== Pseudomonas aeruginosa PA14_31530 Putative acyl-CoA thiolase ==

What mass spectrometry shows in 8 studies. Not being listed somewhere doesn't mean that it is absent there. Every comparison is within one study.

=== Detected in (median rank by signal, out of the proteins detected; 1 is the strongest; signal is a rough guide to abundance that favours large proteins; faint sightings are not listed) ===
  pellicle biofilm  #54 of 1800 (1 study)
  cultured cells  #220 of 2600 (7 studies, 120 to 690)

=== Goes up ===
  Pseudomonas aeruginosa PA14 liquid cultures; 6 h vs 1 h of growth: 1.5-fold (n=4)

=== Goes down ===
  Pseudomonas aeruginosa UCBPP-PA14 cells in MOPS minimal medium; nutrient-replete growth vs 48 h nitrogen starvation: 2.7-fold (n=4)
  Pseudomonas aeruginosa PA14 liquid cultures; 3 h vs 1 h of growth: 3.7-fold (n=4)